== Saccharomyces cerevisiae Serine/threonine-protein kinase AKL1 (AKL1) [P38080] ==

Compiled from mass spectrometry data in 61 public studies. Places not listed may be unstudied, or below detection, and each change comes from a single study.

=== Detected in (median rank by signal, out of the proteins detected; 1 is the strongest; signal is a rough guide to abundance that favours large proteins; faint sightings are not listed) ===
cultured cells — #1700 of 3500 (52 studies, middle half 1300 to 1900)
colonies — #1500 of 2500 (1 study)

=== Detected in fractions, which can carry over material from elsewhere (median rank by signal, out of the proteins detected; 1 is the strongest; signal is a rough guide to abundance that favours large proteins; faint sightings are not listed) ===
cultured cells, crude membranes — #380 of 3500 (1 study)
cultured cells, ER membranes, Rtn1 immunoisolation — #270 of 1600 (1 study)
cultured cells, carbonate-washed membranes — #490 of 2900 (1 study)
cultured cells, 78,000 g pellet — #650 of 2800 (1 study)
cultured cells, insoluble fraction — #980 of 3300 (1 study)

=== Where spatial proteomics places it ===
cytosol — yeast cells

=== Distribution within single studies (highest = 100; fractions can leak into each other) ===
fractions of cultured cells: ER membranes, Rtn1 immunoisolation 100, crude membranes 40, carbonate-washed membranes 36, whole 23
fractions of cultured cells: 30 kDa filter retentate 100, 50 kDa filter retentate 54, 100 kDa filter retentate 29
fractions of cultured cells: 78,000 g pellet 100, cytosol 71, 12,000 g pellet 66, 24,000 g pellet 60, down to 3,000 g pellet 22

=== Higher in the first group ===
nitrogen limitation (C/N 50) vs carbon limitation, in Saccharomyces cerevisiae chemostat cultures at dilution rate 0.2 per hour: 1.5× (n=2)
37 °C for 60 min vs 25 °C, Hsf1-depleted Msn2/4-deleted cells, in Saccharomyces cerevisiae cells: 1.6× (n=3)

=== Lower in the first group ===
desiccated and rehydrated soluble fraction vs total lysate, in clarified lysate of Saccharomyces cerevisiae BY4742 cells from log-phase culture: 1.5× (n=3)

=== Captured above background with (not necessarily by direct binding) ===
eGFP-Atg8 pull-down (wild-type Ede1) vs untagged control, in anti-GFP pull-downs from rapamycin-treated Saccharomyces cerevisiae cells: 7× (n=4)
eGFP-Atg8 pull-down vs untagged control, in anti-GFP pull-downs from rapamycin-treated Saccharomyces cerevisiae cells: 2.4× (n=4)
Mcm4-GFP pull-down vs untagged control, both with MMS, in GFP-trap pull-downs from Saccharomyces cerevisiae W303 cells: quantified only in Mcm4-GFP, MMS (n=3)
Pex3-TurboID pull-down vs control without TurboID, both with 100 µM biotin for 3 h, in streptavidin pull-downs from Saccharomyces cerevisiae cells overexpressing Pex3 under the TEF1 promoter, grown in YPAD with biotin: quantified only in Pex3-TurboID (n=3)

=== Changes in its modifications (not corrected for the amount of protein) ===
S10 phosphorylation (P38080): heat shock vs exponential growth, both untreated, in Saccharomyces cerevisiae cells grown in SD medium: 6.2× higher (n=3)
S10 phosphorylation (P38080): nitrogen starvation vs exponential growth, wild type, in Saccharomyces cerevisiae wild-type cells grown in synthetic dextrose complete medium: 2.6× lower (n=6)
S10 phosphorylation (P38080): starvation vs exponential growth, in Saccharomyces cerevisiae BY4741 cells: 4.9× lower (n=2)
S1017 phosphorylation (P38080): starvation vs exponential growth, in Saccharomyces cerevisiae BY4741 cells: 5.2× higher (n=2)
S1048 phosphorylation (P38080): rapamycin for 1 h vs untreated, in npr1 deletion cells, in Saccharomyces cerevisiae cells grown in synthetic dextrose complete medium: 1.6× higher (n=3)
S1048 phosphorylation (P38080): 8 days of starvation vs exponential growth, both untreated, in Saccharomyces cerevisiae cells grown in SD medium: 3.6× higher (n=3)
S1048 phosphorylation (P38080): starvation vs exponential growth, in Saccharomyces cerevisiae BY4741 cells: 1.8× higher (n=2)
S1050 phosphorylation (P38080): heat shock vs exponential growth, both untreated, in Saccharomyces cerevisiae cells grown in SD medium: 4.7× higher (n=3)
S1050 phosphorylation (P38080): starvation vs exponential growth, in Saccharomyces cerevisiae BY4741 cells: 2.8× higher (n=2)
S1057 phosphorylation (P38080): nitrogen starvation vs exponential growth, wild type, in Saccharomyces cerevisiae wild-type cells grown in synthetic dextrose complete medium: 3.1× higher (n=6)
S1072 phosphorylation (P38080): rapamycin for 1 h vs untreated, in npr1 deletion cells, in Saccharomyces cerevisiae cells grown in synthetic dextrose complete medium: 1.6× higher (n=3)
S1072 phosphorylation (P38080): 8 days of starvation vs exponential growth, both untreated, in Saccharomyces cerevisiae cells grown in SD medium: 5.6× lower (n=3)
S1072 phosphorylation (P38080): starvation vs exponential growth, in Saccharomyces cerevisiae BY4741 cells: 2.2× lower (n=2)
S12 phosphorylation (P38080): 8 days of starvation vs exponential growth, both untreated, in Saccharomyces cerevisiae cells grown in SD medium: 3.6× lower (n=3)
S2 phosphorylation (P38080): nitrogen starvation vs exponential growth, wild type, in Saccharomyces cerevisiae wild-type cells grown in synthetic dextrose complete medium: 1.8× lower (n=6)
S403 phosphorylation (P38080): nitrogen starvation vs exponential growth, wild type, in Saccharomyces cerevisiae wild-type cells grown in synthetic dextrose complete medium: 1.5× lower (n=6)
S420 phosphorylation (P38080): 8 days of starvation vs exponential growth, both untreated, in Saccharomyces cerevisiae cells grown in SD medium: 5.2× higher (n=3)
S420 phosphorylation (P38080): heat shock vs exponential growth, both untreated, in Saccharomyces cerevisiae cells grown in SD medium: 2.1× higher (n=3)
S420 phosphorylation (P38080): starvation vs exponential growth, in Saccharomyces cerevisiae BY4741 cells: 4.3× higher (n=2)
S422 phosphorylation (P38080): nitrogen starvation vs exponential growth, wild type, in Saccharomyces cerevisiae wild-type cells grown in synthetic dextrose complete medium: 1.6× lower (n=6)
S434 phosphorylation (P38080): starvation vs exponential growth, in Saccharomyces cerevisiae BY4741 cells: 1.8× higher (n=2)
S435 phosphorylation (P38080): rapamycin for 1 h vs untreated, in npr1 deletion cells, in Saccharomyces cerevisiae cells grown in synthetic dextrose complete medium: 2.2× higher (n=3)
S458 phosphorylation (P38080): nitrogen starvation vs exponential growth, wild type, in Saccharomyces cerevisiae wild-type cells grown in synthetic dextrose complete medium: 1.5× higher (n=6)
S465 phosphorylation (P38080): nitrogen starvation vs exponential growth, wild type, in Saccharomyces cerevisiae wild-type cells grown in synthetic dextrose complete medium: 2.2× lower (n=6)
S496 phosphorylation (P38080): rim15 deletion vs wild type, both treated with rapamycin for 1 h, in Saccharomyces cerevisiae cells grown in synthetic dextrose complete medium: 2.2× higher (n=3)
S496 phosphorylation (P38080): 8 days of starvation vs exponential growth, both untreated, in Saccharomyces cerevisiae cells grown in SD medium: 3.3× higher (n=3)
S496 phosphorylation (P38080): starvation vs exponential growth, in Saccharomyces cerevisiae BY4741 cells: 2.5× higher (n=2)
S504 phosphorylation (P38080): rim15 deletion vs wild type, both treated with rapamycin for 1 h, in Saccharomyces cerevisiae cells grown in synthetic dextrose complete medium: 2.1× lower (n=3)
S511 phosphorylation (P38080): nitrogen starvation vs exponential growth, wild type, in Saccharomyces cerevisiae wild-type cells grown in synthetic dextrose complete medium: 1.7× lower (n=6)
S541 phosphorylation (P38080): starvation vs exponential growth, in Saccharomyces cerevisiae BY4741 cells: 4.2× higher (n=2)
S561 phosphorylation (P38080): starvation vs exponential growth, in Saccharomyces cerevisiae BY4741 cells: 3.2× higher (n=2)
S8 phosphorylation (P38080): nitrogen starvation vs exponential growth, wild type, in Saccharomyces cerevisiae wild-type cells grown in synthetic dextrose complete medium: 1.7× lower (n=6)
S801 phosphorylation (P38080): starvation vs exponential growth, in Saccharomyces cerevisiae BY4741 cells: 9.8× lower (n=2)
S950 phosphorylation (P38080): 8 days of starvation vs exponential growth, both untreated, in Saccharomyces cerevisiae cells grown in SD medium: quantified only in day 8 untreated (n=3)
S950 phosphorylation (P38080): starvation vs exponential growth, in Saccharomyces cerevisiae BY4741 cells: 32× higher (n=2)
S953 phosphorylation (P38080): 8 days of starvation vs exponential growth, both untreated, in Saccharomyces cerevisiae cells grown in SD medium: quantified only in day 8 untreated (n=3)
S971 phosphorylation (P38080): starvation vs exponential growth, in Saccharomyces cerevisiae BY4741 cells: 22× higher (n=2)
S985 phosphorylation (P38080): starvation vs exponential growth, in Saccharomyces cerevisiae BY4741 cells: 22× higher (n=2)
S997 phosphorylation (P38080): 8 days of starvation vs exponential growth, both untreated, in Saccharomyces cerevisiae cells grown in SD medium: quantified only in day 8 untreated (n=3)
S997 phosphorylation (P38080): heat shock vs exponential growth, both untreated, in Saccharomyces cerevisiae cells grown in SD medium: quantified only in heat shock untreated (n=3)
S997 phosphorylation (P38080): starvation vs exponential growth, in Saccharomyces cerevisiae BY4741 cells: 9.1× higher (n=2)
T1012 phosphorylation (P38080): starvation vs exponential growth, in Saccharomyces cerevisiae BY4741 cells: 5.8× higher (n=2)
T471 phosphorylation (P38080): starvation vs exponential growth, in Saccharomyces cerevisiae BY4741 cells: 2.1× higher (n=2)
T550 phosphorylation (P38080): 8 days of starvation vs exponential growth, both untreated, in Saccharomyces cerevisiae cells grown in SD medium: 22× higher (n=3)
T550 phosphorylation (P38080): heat shock vs exponential growth, both untreated, in Saccharomyces cerevisiae cells grown in SD medium: 3.3× higher (n=3)
T550 phosphorylation (P38080): starvation vs exponential growth, in Saccharomyces cerevisiae BY4741 cells: 20× higher (n=2)
T575 phosphorylation (P38080): starvation vs exponential growth, in Saccharomyces cerevisiae BY4741 cells: 2× higher (n=2)
T603 phosphorylation (P38080): rapamycin for 1 h vs untreated, in npr1 deletion cells, in Saccharomyces cerevisiae cells grown in synthetic dextrose complete medium: 1.5× higher (n=3)
T603 phosphorylation (P38080): 8 days of starvation vs exponential growth, both untreated, in Saccharomyces cerevisiae cells grown in SD medium: quantified only in day 8 untreated (n=3)
T643 phosphorylation (P38080): 8 days of starvation vs exponential growth, both untreated, in Saccharomyces cerevisiae cells grown in SD medium: quantified only in day 8 untreated (n=3)
T643 phosphorylation (P38080): starvation vs exponential growth, in Saccharomyces cerevisiae BY4741 cells: 20× higher (n=2)
T857 phosphorylation (P38080): 8 days of starvation vs exponential growth, both untreated, in Saccharomyces cerevisiae cells grown in SD medium: quantified only in day 8 untreated (n=3)